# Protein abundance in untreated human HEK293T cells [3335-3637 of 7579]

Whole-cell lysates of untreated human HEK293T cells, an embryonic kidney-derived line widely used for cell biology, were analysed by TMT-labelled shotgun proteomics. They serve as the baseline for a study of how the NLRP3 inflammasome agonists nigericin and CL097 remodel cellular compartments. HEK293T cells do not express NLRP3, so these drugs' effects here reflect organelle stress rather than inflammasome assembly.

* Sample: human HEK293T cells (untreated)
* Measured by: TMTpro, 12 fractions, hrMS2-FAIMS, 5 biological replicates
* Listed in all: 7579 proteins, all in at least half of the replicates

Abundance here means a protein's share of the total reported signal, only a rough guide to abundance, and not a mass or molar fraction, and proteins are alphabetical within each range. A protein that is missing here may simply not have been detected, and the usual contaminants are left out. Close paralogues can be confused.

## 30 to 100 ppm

| Symbol | Accession |
| --- | --- |
| AAR2 | Q9Y312 |
| ABCD3 | P28288 |
| ABI2 | Q9NYB9 |
| ACAD8 | Q9UKU7 |
| ADA | P00813 |
| ADPRS | Q9NX46 |
| AGFG1 | P52594 |
| AIDA | Q96BJ3 |
| AK6 | Q9Y3D8 |
| AKT1S1 | Q96B36 |
| AMBRA1 | Q9C0C7 |
| ANAPC10 | Q9UM13 |
| ANK3 | Q12955 |
| ANKRD26 | Q9UPS8 |
| ANKRD28 | O15084 |
| APTX | Q7Z2E3 |
| ARAP1 | Q96P48 |
| ARHGAP5 | Q13017 |
| ARIH2 | O95376 |
| ARMT1 | Q9H993 |
| ASDURF | L0R819 |
| ATG7 | O95352 |
| ATP6V1D | Q9Y5K8 |
| ATP6V1H | Q9UI12 |
| AURKB | Q96GD4 |
| BABAM1 | Q9NWV8 |
| BACH1 | O14867 |
| BAHCC1 | Q9P281 |
| BAX | Q07812 |
| BBS2 | Q9BXC9 |
| BBX | Q8WY36 |
| BCAS3 | Q9H6U6 |
| BCAT2 | O15382 |
| BIN3 | Q9NQY0 |
| BRSK2 | Q8IWQ3 |
| BUD13 | Q9BRD0 |
| C15orf40 | Q8WUR7 |
| C16orf87 | Q6PH81 |
| CAMSAP3 | Q9P1Y5 |
| CARS2 | Q9HA77 |
| CASP2 | P42575 |
| CCDC12 | Q8WUD4 |
| CCDC174 | Q6PII3 |
| CCNK | O75909 |
| CDH2 | P19022 |
| CDK5RAP1 | Q96SZ6 |
| CEP164 | Q9UPV0 |
| CEP192 | Q8TEP8 |
| CHCHD2 | Q9Y6H1 |
| CHD5 | A0A2R8Y521 |
| CHLSN | Q9BRJ6 |
| CISD1 | Q9NZ45 |
| CLMN | Q96JQ2 |
| CNTLN | Q9NXG0 |
| COA5 | Q86WW8 |
| COG3 | Q96JB2 |
| COG8 | Q96MW5 |
| COPE | O14579 |
| COPS7A | Q9UBW8 |
| CUEDC2 | Q9H467 |
| CUSTOS | Q96C57 |
| CXADR | P78310 |
| CYB5A | P00167 |
| DCAF11 | Q8TEB1 |
| DCAF6 | Q58WW2 |
| DDX19A | Q9NUU7 |
| DDX59 | Q5T1V6 |
| DIAPH2 | O60879 |
| DNAAF10 | Q96MX6 |
| DNAJC5 | Q9H3Z4 |
| DRAP1 | Q14919 |
| DSCC1 | Q9BVC3 |
| DSTN | P60981 |
| DUS2 | Q9NX74 |
| EARS2 | Q5JPH6 |
| EEF1E1 | O43324 |
| EHD1 | Q9H4M9 |
| EIF6 | P56537 |
| ELF2 | Q15723 |
| ELOA | Q14241 |
| EPB41L5 | Q9HCM4 |
| EPC2 | Q52LR7 |
| EPHX1 | P07099 |
| EVI5 | O60447 |
| EXOSC4 | Q9NPD3 |
| FAR1 | Q8WVX9 |
| FASTKD5 | Q7L8L6 |
| GALNT7 | Q86SF2 |
| GCDH | Q92947 |
| GID8 | Q9NWU2 |
| GINS3 | Q9BRX5 |
| GMPPA | Q96IJ6 |
| GNPDA1 | P46926 |
| GNPNAT1 | Q96EK6 |
| GOLGA1 | Q92805 |
| GOSR1 | O95249 |
| GOSR2 | O14653 |
| GPX1 | P07203 |
| HEATR5A | Q86XA9 |
| HEXIM1 | O94992 |
| HIBADH | P31937 |
| HM13 | Q8TCT9 |
| HS1BP3 | Q53T59 |
| HSF2 | Q03933 |
| HSPB1 | P04792 |
| HYPK | Q9NX55 |
| INSR | P06213 |
| INTS1 | Q8N201 |
| INTS7 | Q9NVH2 |
| IPO11 | Q9UI26 |
| IREB2 | P48200 |
| IRF2BP2 | Q7Z5L9 |
| ISOC1 | Q96CN7 |
| ITPA | Q9BY32 |
| KANSL2 | Q9H9L4 |
| KAT7 | O95251 |
| KCTD15 | V9GYY8 |
| KHDRBS3 | O75525 |
| KIAA0586 | Q9BVV6 |
| KIDINS220 | Q9ULH0 |
| KLHL11 | Q9NVR0 |
| KRT8 | P05787 |
| LAMB1 | P07942 |
| LANCL1 | O43813 |
| LLGL1 | Q15334 |
| LPCAT1 | Q8NF37 |
| LPP | Q93052 |
| LRRC41 | Q15345 |
| LSM7 | Q9UK45 |
| LYPLA2 | O95372 |
| MAGI1 | Q96QZ7 |
| MAP3K20 | Q9NYL2 |
| MARF1 | Q9Y4F3 |
| MARK1 | Q9P0L2 |
| MBD4 | O95243 |
| MCUR1 | Q96AQ8 |
| MED23 | Q9ULK4 |
| MFN1 | Q8IWA4 |
| MID1IP1 | Q9NPA3 |
| MINDY3 | Q9H8M7 |
| MINPP1 | Q9UNW1 |
| MIS18BP1 | Q6P0N0 |
| MLLT1 | Q03111 |
| MLLT3 | P42568 |
| MNAT1 | P51948 |
| MOGS | Q13724 |
| MPP7 | Q5T2T1 |
| MRPL1 | Q9BYD6 |
| MRPL2 | Q5T653 |
| MRPL38 | Q96DV4 |
| MRPL55 | Q7Z7F7 |
| MRPS28 | Q9Y2Q9 |
| MRPS34 | P82930 |
| MRPS5 | P82675 |
| MRPS7 | Q9Y2R9 |
| MTCH2 | Q9Y6C9 |
| MTFR1L | Q9H019 |
| MTX1 | Q13505 |
| MYCBP | Q99417 |
| MYO1E | Q12965 |
| NAA40 | Q86UY6 |
| NADK2 | Q4G0N4 |
| NBAS | A2RRP1 |
| NCAPG2 | Q86XI2 |
| NCAPH2 | Q6IBW4 |
| NDUFV3 | P56181 |
| NEK4 | P51957 |
| NFATC1 | O95644 |
| NFATC4 | Q14934 |
| NGDN | Q8NEJ9 |
| NME2P1 | O60361 |
| NOL12 | Q9UGY1 |
| NOPCHAP1 | Q8N5I9 |
| NRAS | P01111 |
| NRBP1 | Q9UHY1 |
| NUBP1 | P53384 |
| NUDCD3 | Q8IVD9 |
| NUDT9 | Q9BW91 |
| NUMBL | Q9Y6R0 |
| NXN | Q6DKJ4 |
| OGDH | Q02218 |
| OTULIN | Q96BN8 |
| PALS1 | Q8N3R9 |
| PANK4 | Q9NVE7 |
| PARP2 | Q9UGN5 |
| PARVA | Q9NVD7 |
| PBDC1 | Q9BVG4 |
| PDCD5 | O14737 |
| PDCD6 | O75340 |
| PEX14 | O75381 |
| PIK3R2 | O00459 |
| PIR | O00625 |
| PITHD1 | Q9GZP4 |
| PLA2G4A | P47712 |
| PMAIP1 | Q13794 |
| POC1A | Q8NBT0 |
| POLE2 | P56282 |
| POLE3 | Q9NRF9 |
| POLR2J | P52435 |
| POLR3F | Q9H1D9 |
| POU2F1 | P14859 |
| PPFIA3 | O75145 |
| PPP6R1 | Q9UPN7 |
| PRKAR2B | P31323 |
| PRMT9 | Q6P2P2 |
| PRPF38A | Q8NAV1 |
| PSAP | P07602 |
| PSPH | P78330 |
| PTGR2 | Q8N8N7 |
| PTK7 | Q13308 |
| PTPN1 | P18031 |
| PTPN2 | P17706 |
| PTPN9 | P43378 |
| PTRH2 | Q9Y3E5 |
| PYCR3 | Q53H96 |
| RAB2B | Q8WUD1 |
| RAB5C | P51148 |
| RAD51 | Q06609 |
| RB1 | P06400 |
| REPS1 | Q96D71 |
| RER1 | O15258 |
| RIC8A | Q9NPQ8 |
| RMND5A | Q9H871 |
| RNASEH2C | Q8TDP1 |
| RNF113A | O15541 |
| RNF169 | Q8NCN4 |
| RSBN1 | Q5VWQ0 |
| RTKN | Q9BST9 |
| S1PR1 | P21453 |
| SALL1 | Q9NSC2 |
| SCARB1 | Q8WTV0 |
| SCD | O00767 |
| SCPEP1 | Q9HB40 |
| SDF4 | Q9BRK5 |
| SEC23A | Q15436 |
| SEC24B | O95487 |
| SHPRH | Q149N8 |
| SIX1 | Q15475 |
| SIX4 | Q9UIU6 |
| SMAP1 | Q8IYB5 |
| SMG9 | Q9H0W8 |
| SMS | P52788 |
| SNRNP35 | Q16560 |
| SPATS2 | Q86XZ4 |
| SPATS2L | Q9NUQ6 |
| SRGAP1 | Q7Z6B7 |
| SRXN1 | Q9BYN0 |
| STAMBPL1 | Q96FJ0 |
| STAT5B | P51692 |
| SUMF2 | Q8NBJ7 |
| SYNJ1 | O43426 |
| TAF1C | Q15572 |
| TBC1D24 | Q9ULP9 |
| TBC1D2B | Q9UPU7 |
| TBC1D5 | Q92609 |
| TBL2 | Q9Y4P3 |
| TBP | P20226 |
| TDP1 | Q9NUW8 |
| TDRD3 | Q9H7E2 |
| TDRD7 | Q8NHU6 |
| TEFM | Q96QE5 |
| TENT4B | Q8NDF8 |
| TERF1 | P54274 |
| TFB2M | Q9H5Q4 |
| TGS1 | Q96RS0 |
| THADA | Q6YHU6 |
| TIMM17B | O60830 |
| TM9SF4 | Q92544 |
| TMED2 | Q15363 |
| TOE1 | Q96GM8 |
| TONSL | Q96HA7 |
| TOR1AIP1 | Q5JTV8 |
| TPD52L1 | Q16890 |
| TRAF7 | Q6Q0C0 |
| TRAPPC2L | Q9UL33 |
| TRIM27 | P14373 |
| TRMT1 | Q9NXH9 |
| TTC27 | Q6P3X3 |
| TTN | Q8WZ42 |
| TXNL4A | P83876 |
| UBE2V2 | Q15819 |
| UBE3C | Q15386 |
| UBL4A | P11441 |
| UBL5 | Q9BZL1 |
| UTP11 | Q9Y3A2 |
| UTP6 | Q9NYH9 |
| VAPA | Q9P0L0 |
| VPS35L | Q7Z3J2 |
| WDR13 | A0A087X091 |
| WDR45 | Q9Y484 |
| WDR91 | A4D1P6 |
| XPO6 | Q96QU8 |
| YES1 | P07947 |
| ZBTB2 | Q8N680 |
| ZC3H8 | Q8N5P1 |
| ZFC3H1 | O60293 |
| ZFP91 | Q96JP5 |
| ZMPSTE24 | O75844 |
| ZMYM1 | Q5SVZ6 |
| ZNF277 | Q9NRM2 |
| ZNF619 | Q8N2I2 |
| ZNF644 | Q9H582 |
| ZNF830 | Q96NB3 |